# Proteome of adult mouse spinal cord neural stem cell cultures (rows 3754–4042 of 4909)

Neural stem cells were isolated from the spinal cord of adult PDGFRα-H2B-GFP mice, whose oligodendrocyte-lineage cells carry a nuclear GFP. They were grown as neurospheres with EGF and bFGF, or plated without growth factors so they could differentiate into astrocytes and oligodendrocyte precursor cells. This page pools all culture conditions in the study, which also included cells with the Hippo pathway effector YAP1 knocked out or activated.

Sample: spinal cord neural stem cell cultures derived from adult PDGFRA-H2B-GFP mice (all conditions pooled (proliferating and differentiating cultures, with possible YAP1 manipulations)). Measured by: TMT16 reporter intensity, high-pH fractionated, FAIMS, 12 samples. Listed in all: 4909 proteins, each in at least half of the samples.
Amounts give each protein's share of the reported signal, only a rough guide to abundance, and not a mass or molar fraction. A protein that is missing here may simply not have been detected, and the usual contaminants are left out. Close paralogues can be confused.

3754. Manba (Beta-mannosidase) [Q8K2I4] | 20 ppm
3755. Meaf6 (Chromatin modification-related protein MEAF6) [Q2VPQ9] | 20 ppm
3756. Suv39h2 (Histone-lysine N-methyltransferase SUV39H2) [Q9EQQ0] | 20 ppm
3757. Zfp62 (Zinc finger protein 62) [Q8C827] | 20 ppm
3758. Timm23 (Mitochondrial import inner membrane translocase subunit Tim23) [Q9WTQ8] | 20 ppm
3759. Prpf38a (Pre-mRNA-splicing factor 38A) [Q4FK66] | 20 ppm
3760. Ccnk (Cyclin-K) [O88874] | 20 ppm
3761. Cog1 (Conserved oligomeric Golgi complex subunit 1) [Q9Z160] | 20 ppm
3762. Pik3r4 (Phosphoinositide 3-kinase regulatory subunit 4) [Q8VD65] | 20 ppm
3763. Mettl14 (N(6)-adenosine-methyltransferase non-catalytic subunit METTL14) [Q3UIK4] | 20 ppm
3764. Sin3b (Paired amphipathic helix protein Sin3b) [Q62141] | 20 ppm
3765. Ggt7 (Glutathione hydrolase 7) [Q99JP7] | 20 ppm
3766. Cog7 (Conserved oligomeric Golgi complex subunit 7) [Q3UM29] | 20 ppm
3767. Trappc5 (Trafficking protein particle complex subunit 5) [Q9CQA1] | 20 ppm
3768. Abtb2 (Ankyrin repeat and BTB/POZ domain-containing protein 2) [Q7TQI7] | 20 ppm
3769. Mrpl55 (Large ribosomal subunit protein mL55) [Q9CZ83] | 20 ppm
3770. Rxrb (Retinoic acid receptor RXR-beta) [P28704] | 20 ppm
3771. Snx9 (Sorting nexin-9) [Q91VH2] | 20 ppm
3772. Selenow (Selenoprotein W) [P63300] | 20 ppm
3773. Ank3 (Ankyrin-3) [G5E8K5] | 20 ppm
3774. Rab3gap1 (Rab3 GTPase-activating protein catalytic subunit) [Q80UJ7] | 20 ppm
3775. Upf2 (Regulator of nonsense transcripts 2) [A2AT37] | 20 ppm
3776. S100a13 (Protein S100-A13) [P97352] | 20 ppm
3777. Nop9 (Nucleolar protein 9) [Q8BMC4] | 20 ppm
3778. Bckdk (Branched-chain alpha-ketoacid dehydrogenase kinase) [O55028] | 20 ppm
3779. Tmem11 (Transmembrane protein 11, mitochondrial) [Q8BK08] | 20 ppm
3780. Fastkd2 (FAST kinase domain-containing protein 2, mitochondrial) [Q922E6] | 20 ppm
3781. Atpaf2 (ATP synthase mitochondrial F1 complex assembly factor 2) [Q91YY4] | 20 ppm
3782. Gcc1 (GRIP and coiled-coil domain-containing protein 1) [Q9D4H2] | 20 ppm
3783. Spen (Msx2-interacting protein) [Q62504] | 19 ppm
3784. Mcee (Methylmalonyl-CoA epimerase, mitochondrial) [Q9D1I5] | 19 ppm
3785. Tbl1xr1 (F-box-like/WD repeat-containing protein TBL1XR1) [Q8BHJ5] | 19 ppm
3786. Ndufaf4 (NADH dehydrogenase [ubiquinone] 1 alpha subcomplex assembly factor 4) [Q9D1H6] | 19 ppm
3787. Reps1 (RalBP1-associated Eps domain-containing protein 1) [O54916] | 19 ppm
3788. Kras (GTPase KRas) [P32883] | 19 ppm
3789. Sepsecs (O-phosphoseryl-tRNA(Sec) selenium transferase) [Q6P6M7] | 19 ppm
3790. Pacc1 (Proton-activated chloride channel) [Q9D771] | 19 ppm
3791. Cyb5r1 (NADH-cytochrome b5 reductase 1) [Q9DB73] | 19 ppm
3792. Arrb1 (Beta-arrestin-1) [Q8BWG8] | 19 ppm
3793. Rab24 (Ras-related protein Rab-24) [P35290] | 19 ppm
3794. Dph5 (Diphthine methyl ester synthase) [Q9CWQ0] | 19 ppm
3795. Med23 (Mediator of RNA polymerase II transcription subunit 23) [Q80YQ2] | 19 ppm
3796. Cetn2/Cetn1 (Centrin-2) [Q9R1K9] | 19 ppm
3797. Ttc27 (Tetratricopeptide repeat protein 27) [Q8CD92] | 19 ppm
3798. Ift140 (Intraflagellar transport protein 140 homolog) [E9PY46] | 19 ppm
3799. Pals1 (Protein PALS1) [Q9JLB2] | 19 ppm
3800. Gstm7 (Glutathione S-transferase Mu 7) [Q80W21] | 19 ppm
3801. Arl2bp (ADP-ribosylation factor-like protein 2-binding protein) [Q9D385] | 19 ppm
3802. Ppp4r1 (Serine/threonine-protein phosphatase 4 regulatory subunit 1) [Q8K2V1] | 19 ppm
3803. Tmem209 (Transmembrane protein 209) [Q8BRG8] | 19 ppm
3804. Galk1 (Galactokinase) [Q9R0N0] | 19 ppm
3805. Polg (DNA polymerase subunit gamma-1) [P54099] | 19 ppm
3806. Bach1 (Transcription regulator protein BACH1) [P97302] | 19 ppm
3807. Cwc25 (Pre-mRNA-splicing factor CWC25 homolog) [Q9DBF7] | 19 ppm
3808. Arvcf (Splicing regulator ARVCF) [P98203] | 19 ppm
3809. Zhx3 (Zinc fingers and homeoboxes protein 3) [Q8C0Q2] | 19 ppm
3810. Tex2 (Testis-expressed protein 2) [Q6ZPJ0] | 19 ppm
3811. Kdm4a (Lysine-specific demethylase 4A) [Q8BW72] | 19 ppm
3812. Synrg (Synergin gamma) [Q5SV85] | 19 ppm
3813. Tradd (Tumor necrosis factor receptor type 1-associated DEATH domain protein) [Q3U0V2] | 19 ppm
3814. Xpnpep3 (Xaa-Pro aminopeptidase 3) [B7ZMP1] | 19 ppm
3815. Phip (PH-interacting protein) [Q8VDD9] | 19 ppm
3816. Klhl22 (Kelch-like protein 22) [Q99JN2] | 19 ppm
3817. Ikbip (Inhibitor of nuclear factor kappa-B kinase-interacting protein) [Q9DBZ1] | 19 ppm
3818. Pop1 (Processing of 1, ribonuclease P/MRP family, (S. cerevisiae)) [Q8K205] | 19 ppm
3819. Gabpa (GA-binding protein alpha chain) [Q00422] | 19 ppm
3820. Gpcpd1 (Glycerophosphocholine phosphodiesterase GPCPD1) [Q8C0L9] | 19 ppm
3821. Selenos (Selenoprotein S) [Q9BCZ4] | 19 ppm
3822. Armh3 (Armadillo-like helical domain-containing protein 3) [Q6PD19] | 19 ppm
3823. Pigb (GPI alpha-1,2-mannosyltransferase 3) [Q9JJQ0] | 19 ppm
3824. Q9D9H8 (Mitochondrial protein C2orf69 homolog) | 19 ppm
3825. Trim24 (Transcription intermediary factor 1-alpha) [Q64127] | 19 ppm
3826. Abcb10 (ATP-binding cassette sub-family B member 10, mitochondrial) [Q9JI39] | 19 ppm
3827. Zgpat (Zinc finger CCCH-type with G patch domain-containing protein) [Q8VDM1] | 19 ppm
3828. Gnl3l (Guanine nucleotide-binding protein-like 3-like protein) [Q6PGG6] | 19 ppm
3829. Xrn1 (5'-3' exoribonuclease 1) [P97789] | 19 ppm
3830. Dmxl2 (DmX-like protein 2) [Q8BPN8] | 19 ppm
3831. Tuba4a (Tubulin alpha-4A chain) [P68368] | 19 ppm
3832. Vps37a (Vacuolar protein sorting-associated protein 37A) [Q8CHS8] | 19 ppm
3833. Ppfibp1 (Liprin-beta-1) [Q8C8U0] | 19 ppm
3834. Coq5 (2-methoxy-6-polyprenyl-1,4-benzoquinol methylase, mitochondrial) [Q9CXI0] | 18 ppm
3835. Mto1 (5-taurinomethyluridine-[tRNA] synthase subunit MTO1, mitochondrial) [Q923Z3] | 18 ppm
3836. Ogfod3 (2-oxoglutarate and iron-dependent oxygenase domain-containing protein 3) [Q9D136] | 18 ppm
3837. Ess2 (Splicing factor ESS-2 homolog) [O70279] | 18 ppm
3838. Arih1 (E3 ubiquitin-protein ligase ARIH1) [Q9Z1K5] | 18 ppm
3839. Sdf2 (Stromal cell-derived factor 2) [Q9DCT5] | 18 ppm
3840. Tmem260 (Protein O-mannosyl-transferase TMEM260) [Q8BMD6] | 18 ppm
3841. B3galt6 (Beta-1,3-galactosyltransferase 6) [Q91Z92] | 18 ppm
3842. Nubpl (Iron-sulfur cluster transfer protein NUBPL) [Q9CWD8] | 18 ppm
3843. Cdk9 (Cyclin-dependent kinase 9) [Q99J95] | 18 ppm
3844. Avl9 (Late secretory pathway protein AVL9 homolog) [Q80U56] | 18 ppm
3845. Gbp2 (Guanylate-binding protein 2) [Q9Z0E6] | 18 ppm
3846. Arap1 (Arf-GAP with Rho-GAP domain, ANK repeat and PH domain-containing protein 1) [Q4LDD4] | 18 ppm
3847. Snx15 (Sorting nexin-15) [Q91WE1] | 18 ppm
3848. Niban2 (Protein Niban 2) [Q8R1F1] | 18 ppm
3849. Mid1ip1 (Mid1-interacting protein 1) [Q9CQ20] | 18 ppm
3850. Setd1a (Histone-lysine N-methyltransferase SETD1A) [E9PYH6] | 18 ppm
3851. Lypla2 (Acyl-protein thioesterase 2) [Q9WTL7] | 18 ppm
3852. Ip6k1 (Inositol hexakisphosphate kinase 1) [Q6PD10] | 18 ppm
3853. Wdr4 (tRNA (guanine-N(7)-)-methyltransferase non-catalytic subunit WDR4) [Q9EP82] | 18 ppm
3854. Zeb2 (Zinc finger E-box-binding homeobox 2) [Q9R0G7] | 18 ppm
3855. Taf1 (Transcription initiation factor TFIID subunit 1) [Q80UV9] | 18 ppm
3856. Gba1 (Lysosomal acid glucosylceramidase) [P17439] | 18 ppm
3857. Cdc42ep4 (Cdc42 effector protein 4) [Q9JM96] | 18 ppm
3858. Sec24a (Protein transport protein Sec24A) [Q3U2P1] | 18 ppm
3859. Mtch1 (Mitochondrial carrier homolog 1) [Q791T5] | 18 ppm
3860. Hmox1 (Heme oxygenase 1) [P14901] | 18 ppm
3861. Phactr4 (Phosphatase and actin regulator 4) [Q501J7] | 18 ppm
3862. Yif1b (Protein YIF1B) [Q9CX30] | 18 ppm
3863. Ikbkg (NF-kappa-B essential modulator) [O88522] | 18 ppm
3864. Cwc22 (Pre-mRNA-splicing factor CWC22 homolog) [Q8C5N3] | 18 ppm
3865. Nrcam (Neuronal cell adhesion molecule) [Q810U4] | 18 ppm
3866. Pbx1/Pbx3 (Pre-B-cell leukemia transcription factor 1) [P41778] | 18 ppm
3867. Dpy19l3 (Protein C-mannosyl-transferase DPY19L3) [Q71B07] | 18 ppm
3868. Sox4 (Transcription factor SOX-4) [Q06831] | 18 ppm
3869. Ppp4r2 (Serine/threonine-protein phosphatase 4 regulatory subunit 2) [Q0VGB7] | 18 ppm
3870. Kif7 (Kinesin-like protein KIF7) [B7ZNG0] | 18 ppm
3871. Mtm1 (Myotubularin) [Q9Z2C5] | 18 ppm
3872. Tefm (Transcription elongation factor, mitochondrial) [Q5SSK3] | 18 ppm
3873. Khdc4 (KH homology domain-containing protein 4) [Q3TCX3] | 18 ppm
3874. Mrpl53 (Large ribosomal subunit protein mL53) [Q9D1H8] | 18 ppm
3875. Fam76a (Protein FAM76A) [Q922G2] | 18 ppm
3876. Edem3 (ER degradation-enhancing alpha-mannosidase-like protein 3) [Q2HXL6] | 18 ppm
3877. Cdc42bpa (Serine/threonine-protein kinase MRCK alpha) [Q3UU96] | 18 ppm
3878. Gsk3a (Glycogen synthase kinase-3 alpha) [Q2NL51] | 18 ppm
3879. Arhgef18 (Rho guanine nucleotide exchange factor 18) [Q6P9R4] | 18 ppm
3880. Uros (Uroporphyrinogen-III synthase) [P51163] | 18 ppm
3881. Fahd2a (Oxaloacetate tautomerase Fahd2a, mitochondrial) [Q3TC72] | 17 ppm
3882. Homer3 (Homer protein homolog 3) [Q99JP6] | 17 ppm
3883. Ankrd28 (Serine/threonine-protein phosphatase 6 regulatory ankyrin repeat subunit A) [Q505D1] | 17 ppm
3884. Ascc3 (Activating signal cointegrator 1 complex subunit 3) [E9PZJ8] | 17 ppm
3885. Unk (RING finger protein unkempt homolog) [Q8BL48] | 17 ppm
3886. Urb1 (Nucleolar pre-ribosomal-associated protein 1) [Q571H0] | 17 ppm
3887. Slmap (Sarcolemmal membrane-associated protein) [Q3URD3] | 17 ppm
3888. Q9CYS6 (Uncharacterized protein C2orf72 homolog) | 17 ppm
3889. Selenoh (Selenoprotein H) [Q3UQA7] | 17 ppm
3890. Rngtt (mRNA-capping enzyme) [O55236] | 17 ppm
3891. Nop14 (Nucleolar protein 14) [Q8R3N1] | 17 ppm
3892. Pex7 (Peroxisomal targeting signal 2 receptor) [P97865] | 17 ppm
3893. Snx25 (Sorting nexin-25) [Q3ZT31] | 17 ppm
3894. Bnip1 (Vesicle transport protein SEC20) [Q6QD59] | 17 ppm
3895. Trir (Telomerase RNA component interacting RNase) [Q9D735] | 17 ppm
3896. Akap1 (A-kinase anchor protein 1, mitochondrial) [O08715] | 17 ppm
3897. Lsm7 (U6 snRNA-associated Sm-like protein LSm7) [Q9CQQ8] | 17 ppm
3898. Zmat3 (Zinc finger matrin-type protein 3) [O54836] | 17 ppm
3899. Grik2 (Glutamate receptor ionotropic, kainate 2) [P39087] | 17 ppm
3900. Msl1 (Male-specific lethal 1 homolog) [Q6PDM1] | 17 ppm
3901. Coro7 (Coronin-7) [Q9D2V7] | 17 ppm
3902. Slc35b2 (Adenosine 3'-phospho 5'-phosphosulfate transporter 1) [Q91ZN5] | 17 ppm
3903. Ccdc167 (Coiled-coil domain-containing protein 167) [Q9D162] | 17 ppm
3904. Tsen34 (tRNA-splicing endonuclease subunit Sen34) [Q8BMZ5] | 17 ppm
3905. Slc5a3 (Sodium/myo-inositol cotransporter) [Q9JKZ2] | 17 ppm, seen in 11 of 12
3906. Osbpl11 (Oxysterol-binding protein-related protein 11) [Q8CI95] | 17 ppm
3907. Acot2 (Acyl-coenzyme A thioesterase 2, mitochondrial) [Q9QYR9] | 17 ppm
3908. Eeig2 (EEIG family member 2) [Q8BQS4] | 17 ppm
3909. Cpox (Oxygen-dependent coproporphyrinogen-III oxidase, mitochondrial) [P36552] | 17 ppm
3910. Caskin1 (Caskin-1) [Q6P9K8] | 17 ppm
3911. Igf2bp3 (Insulin-like growth factor 2 mRNA-binding protein 3) [Q9CPN8] | 17 ppm
3912. Ap4e1 (AP-4 complex subunit epsilon-1) [Q80V94] | 17 ppm
3913. Kif21b (Kinesin-like protein KIF21B) [Q9QXL1] | 17 ppm
3914. Ehmt1 (Histone-lysine N-methyltransferase EHMT1) [Q5DW34] | 17 ppm
3915. Casp9 (Caspase-9) [Q8C3Q9] | 17 ppm
3916. Tmsb4x/Tmsb10 (Thymosin beta-4) [P20065] | 17 ppm
3917. Ddx20 (Probable ATP-dependent RNA helicase DDX20) [Q9JJY4] | 17 ppm
3918. Amfr (E3 ubiquitin-protein ligase AMFR) [Q9R049] | 17 ppm
3919. Sp3 (Transcription factor Sp3) [O70494] | 17 ppm
3920. Sestd1 (SEC14 domain and spectrin repeat-containing protein 1) [Q80UK0] | 17 ppm
3921. Dvl1/Dvl3/Dvl2 (Segment polarity protein dishevelled homolog DVL-1) [P51141] | 17 ppm
3922. Scrn1 (Secernin-1) [Q9CZC8] | 17 ppm
3923. Stxbp3 (Syntaxin-binding protein 3) [Q60770] | 17 ppm
3924. Uhrf1 (E3 ubiquitin-protein ligase UHRF1) [Q8VDF2] | 17 ppm
3925. Polr1c (DNA-directed RNA polymerases I and III subunit RPAC1) [P52432] | 17 ppm
3926. Ggps1 (Geranylgeranyl pyrophosphate synthase) [Q9WTN0] | 17 ppm
3927. Sh3kbp1 (SH3 domain-containing kinase-binding protein 1) [Q8R550] | 17 ppm
3928. Tnc (Tenascin) [Q80YX1] | 17 ppm
3929. Noc3l (Nucleolar complex protein 3 homolog) [Q8VI84] | 17 ppm
3930. Tmem259 (Membralin) [Q8CIV2] | 17 ppm
3931. Glipr2 (Golgi-associated plant pathogenesis-related protein 1) [Q9CYL5] | 17 ppm
3932. Slc9a7 (Sodium/hydrogen exchanger 7) [Q8BLV3] | 17 ppm
3933. Ocrl (Inositol polyphosphate 5-phosphatase OCRL) [Q6NVF0] | 17 ppm
3934. Becn1 (Beclin-1) [O88597] | 17 ppm
3935. Arhgef12 (Rho guanine nucleotide exchange factor 12) [Q8R4H2] | 16 ppm
3936. Hdac8 (Histone deacetylase 8) [Q8VH37] | 16 ppm
3937. Aga (N(4)-(beta-N-acetylglucosaminyl)-L-asparaginase) [Q64191] | 16 ppm
3938. Armcx4 (Armadillo repeat containing, X-linked 4) [E9PWM3] | 16 ppm
3939. Aldh1a1 (Aldehyde dehydrogenase 1A1) [P24549] | 16 ppm
3940. Tdp1 (Tyrosyl-DNA phosphodiesterase 1) [Q8BJ37] | 16 ppm
3941. Znf280d (Zinc finger protein 280D) [Q68FE8] | 16 ppm
3942. Commd10 (COMM domain-containing protein 10) [Q8JZY2] | 16 ppm
3943. Kat5 (Histone acetyltransferase KAT5) [Q8CHK4] | 16 ppm
3944. Trappc13 (Trafficking protein particle complex subunit 13) [Q3TIR1] | 16 ppm
3945. Xpo6 (Exportin-6) [Q924Z6] | 16 ppm
3946. Nek7 (Serine/threonine-protein kinase Nek7) [Q9ES74] | 16 ppm
3947. Cic (Protein capicua homolog) [Q924A2] | 16 ppm
3948. Timm13 (Mitochondrial import inner membrane translocase subunit Tim13) [P62075] | 16 ppm
3949. Colgalt1 (Procollagen galactosyltransferase 1) [Q8K297] | 16 ppm
3950. Gne (Bifunctional UDP-N-acetylglucosamine 2-epimerase/N-acetylmannosamine kinase) [Q91WG8] | 16 ppm
3951. Tfcp2 (Alpha-globin transcription factor CP2) [Q9ERA0] | 16 ppm
3952. Fdx1 (Adrenodoxin, mitochondrial) [P46656] | 16 ppm
3953. Rybp/Yaf2 (RING1 and YY1-binding protein) [Q8CCI5] | 16 ppm
3954. Rbm19 (Probable RNA-binding protein 19) [Q8R3C6] | 16 ppm
3955. Rras (Ras-related protein R-Ras) [P10833] | 16 ppm
3956. Kmt2c (Histone-lysine N-methyltransferase 2C) [Q8BRH4] | 16 ppm
3957. Fam118b (Protein FAM118B) [Q8C569] | 16 ppm
3958. Sacs (Sacsin) [Q9JLC8] | 16 ppm
3959. Ubp1 (Upstream-binding protein 1) [Q811S7] | 16 ppm
3960. Rpp40 (Ribonuclease P protein subunit p40) [Q8R1F9] | 16 ppm
3961. Mri1 (Methylthioribose-1-phosphate isomerase) [Q9CQT1] | 16 ppm
3962. Cog2 (Conserved oligomeric Golgi complex subunit 2) [Q921L5] | 16 ppm
3963. Sumf2 (Inactive C-alpha-formylglycine-generating enzyme 2) [Q8BPG6] | 16 ppm
3964. Hspbap1 (HSPB1-associated protein 1) [Q8BK58] | 16 ppm
3965. Patz1 (POZ (BTB) and AT hook-containing zinc finger 1) [Q5NBY9] | 16 ppm
3966. Ppif (Peptidyl-prolyl cis-trans isomerase F, mitochondrial) [Q99KR7] | 16 ppm
3967. Magi1 (Membrane-associated guanylate kinase, WW and PDZ domain-containing protein 1) [Q6RHR9] | 16 ppm
3968. Dnajc16 (DnaJ homolog subfamily C member 16) [Q80TN4] | 16 ppm
3969. Ercc2 (General transcription and DNA repair factor IIH helicase subunit XPD) [O08811] | 16 ppm
3970. Pak3 (Serine/threonine-protein kinase PAK 3) [Q61036] | 16 ppm
3971. Brap (BRCA1-associated protein) [Q99MP8] | 16 ppm
3972. Mtpn (Myotrophin) [P62774] | 16 ppm
3973. Npas3 (Neuronal PAS domain-containing protein 3) [Q9QZQ0] | 16 ppm
3974. Sigmar1 (Sigma non-opioid intracellular receptor 1) [O55242] | 16 ppm
3975. Mras (Ras-related protein M-Ras) [O08989] | 16 ppm
3976. Cdk14 (Cyclin-dependent kinase 14) [O35495] | 16 ppm
3977. Med4 (Mediator of RNA polymerase II transcription subunit 4) [Q9CQA5] | 16 ppm
3978. Ptprf (Receptor-type tyrosine-protein phosphatase F) [A2A8L5] | 16 ppm
3979. Pde6d (Retinal rod rhodopsin-sensitive cGMP 3',5'-cyclic phosphodiesterase subunit delta) [O55057] | 16 ppm
3980. Bptf (Bromodomain PHD finger transcription factor) [A2A654] | 16 ppm
3981. Ntpcr (Cancer-related nucleoside-triphosphatase homolog) [Q9CQA9] | 16 ppm
3982. Efhd2 (EF-hand domain-containing protein D2) [Q9D8Y0] | 16 ppm
3983. Osbpl10 (Oxysterol-binding protein-related protein 10) [S4R1M9] | 16 ppm
3984. Ptgr1 (Prostaglandin reductase 1) [Q91YR9] | 15 ppm
3985. Cd109 (CD109 antigen) [Q8R422] | 15 ppm
3986. Suox (Sulfite oxidase, mitochondrial) [Q8R086] | 15 ppm
3987. Lgalsl (Galectin-related protein) [Q8VED9] | 15 ppm
3988. Fndc3a (Fibronectin type-III domain-containing protein 3A) [Q8BX90] | 15 ppm
3989. Slx9 (Ribosome biogenesis protein SLX9 homolog) [P58468] | 15 ppm
3990. Capn1 (Calpain-1 catalytic subunit) [O35350] | 15 ppm
3991. Gabarap (Gamma-aminobutyric acid receptor-associated protein) [Q9DCD6] | 15 ppm
3992. Cog6 (Conserved oligomeric Golgi complex subunit 6) [Q8R3I3] | 15 ppm
3993. Cend1 (Cell cycle exit and neuronal differentiation protein 1) [Q9JKC6] | 15 ppm
3994. Derpc (Decreased expression in renal and prostate cancer protein) [P0CG14] | 15 ppm
3995. Trappc8 (Trafficking protein particle complex 8) [A0A286YCX6] | 15 ppm
3996. Angel2 (Protein angel homolog 2) [Q8K1C0] | 15 ppm
3997. Phf23 (PHD finger protein 23) [Q8BSN5] | 15 ppm
3998. Adar (Double-stranded RNA-specific adenosine deaminase) [Q99MU3] | 15 ppm
3999. Pcbp4 (Poly(rC)-binding protein 4) [P57724] | 15 ppm
4000. Dnph1 (5-hydroxymethyl-dUMP N-hydrolase) [Q80VJ3] | 15 ppm
4001. Dusp12 (Dual specificity protein phosphatase 12) [Q9D0T2] | 15 ppm
4002. Lrrc8a (Volume-regulated anion channel subunit LRRC8A) [Q80WG5] | 15 ppm
4003. Drosha (Ribonuclease 3) [Q5HZJ0] | 15 ppm
4004. Slc39a10 (Zinc transporter ZIP10) [Q6P5F6] | 15 ppm
4005. Tmem68 (DGAT1/2-independent enzyme synthesizing storage lipids) [Q9D850] | 15 ppm
4006. Kctd5 (BTB/POZ domain-containing protein KCTD5) [Q8VC57] | 15 ppm
4007. Coq8b (Atypical kinase COQ8B, mitochondrial) [Q566J8] | 15 ppm
4008. Gatb (Glutamyl-tRNA(Gln) amidotransferase subunit B, mitochondrial) [Q99JT1] | 15 ppm
4009. Mib1 (E3 ubiquitin-protein ligase MIB1) [Q80SY4] | 15 ppm
4010. Oxa1l (Mitochondrial inner membrane protein OXA1L) [Q8BGA9] | 15 ppm
4011. Upp1 (Uridine phosphorylase 1) [P52624] | 15 ppm
4012. Apaf1 (Apoptotic protease-activating factor 1) [O88879] | 15 ppm
4013. Ccdc86 (Coiled-coil domain-containing protein 86) [Q9JJ89] | 15 ppm
4014. Nfasc (Neurofascin) [Q810U3] | 15 ppm
4015. Pakap (PALM2-AKAP2 fusion protein) [O54931] | 15 ppm
4016. Znf609 (Zinc finger protein 609) [Q8BZ47] | 15 ppm
4017. Prpf39 (Pre-mRNA-processing factor 39) [Q8K2Z2] | 15 ppm
4018. Tle1/Tle4 (Transducin-like enhancer protein 1) [Q62440] | 15 ppm
4019. Mlh1 (DNA mismatch repair protein Mlh1) [Q9JK91] | 15 ppm
4020. Smoc1 (SPARC-related modular calcium-binding protein 1) [Q8BLY1] | 15 ppm
4021. Arb2a (Cotranscriptional regulator ARB2A) [Q3TNH5] | 15 ppm
4022. Cmss1 (Protein CMSS1) [Q9CZT6] | 15 ppm
4023. Caskin2 (Caskin-2) [Q8VHK1] | 15 ppm
4024. Gss (Glutathione synthetase) [P51855] | 15 ppm
4025. Tyms (Thymidylate synthase) [P07607] | 15 ppm
4026. Cdc26 (Anaphase-promoting complex subunit CDC26) [Q99JP4] | 15 ppm
4027. Ing4 (Inhibitor of growth protein 4) [Q8C0D7] | 15 ppm
4028. Adck1 (AarF domain-containing protein kinase 1) [Q9D0L4] | 15 ppm
4029. Mtatp8 (ATP synthase F(0) complex subunit 8) [P03930] | 15 ppm
4030. Chm (Rab proteins geranylgeranyltransferase component A 1) [Q9QXG2] | 15 ppm
4031. Selenbp1/Selenbp2 (Methanethiol oxidase) [P17563] | 15 ppm
4032. Polr3a (DNA-directed RNA polymerase) [B2RXC6] | 15 ppm
4033. Aph1a (Gamma-secretase subunit APH-1A) [Q8BVF7] | 15 ppm
4034. Rabgef1 (Rab5 GDP/GTP exchange factor) [Q9JM13] | 15 ppm
4035. Tub (Tubby protein) [P50586] | 15 ppm
4036. Heatr6 (HEAT repeat-containing protein 6) [Q6P1G0] | 15 ppm
4037. Garre1 (Granule associated Rac and RHOG effector 1) [Q8C5X1] | 15 ppm
4038. Nelfcd (Negative elongation factor D) [Q922L6] | 15 ppm
4039. Mrrf (Ribosome-recycling factor, mitochondrial) [Q9D6S7] | 15 ppm
4040. Prkdc (DNA-dependent protein kinase catalytic subunit) [P97313] | 15 ppm
4041. Spart (Spartin) [Q8R1X6] | 15 ppm
4042. Romo1 (Reactive oxygen species modulator 1) [P60603] | 15 ppm